== SNAP29 – Synaptosome associated protein 29 in Canis lupus ==

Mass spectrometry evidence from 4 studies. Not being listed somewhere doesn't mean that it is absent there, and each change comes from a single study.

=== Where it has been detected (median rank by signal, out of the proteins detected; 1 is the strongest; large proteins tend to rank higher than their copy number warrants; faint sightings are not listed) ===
  endothelial colony-forming cells	#2400 of 7200 (1 study)

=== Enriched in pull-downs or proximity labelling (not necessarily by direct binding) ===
  streptavidin pull-downs from canine MDCK cells stably expressing OSBP-TurboID-HA vs streptavidin pull-downs from wild-type canine MDCK cells without TurboID; OSBP-TurboID vs wild-type cells without TurboID: quantified only in DMSO (n=3)
  streptavidin pull-downs of biotinylated proteins from MDCK T23 cells; BirA*-Afadin fusions vs BirA* alone: quantified only in Afadin BioID (n=2)
  streptavidin pull-downs of APEX2 proximity-labelled proteins from MDCK-II cells; Pals1-APEX2-EGFP with H2O2 (0 min) vs no-peroxide control: quantified only in Pals1 0 min (n=3)
  streptavidin pull-downs of APEX2 proximity-labelled proteins from MDCK-II cells; Pals1-APEX2-EGFP (0 min) vs NES-APEX2 control: 2.4-fold (n=4)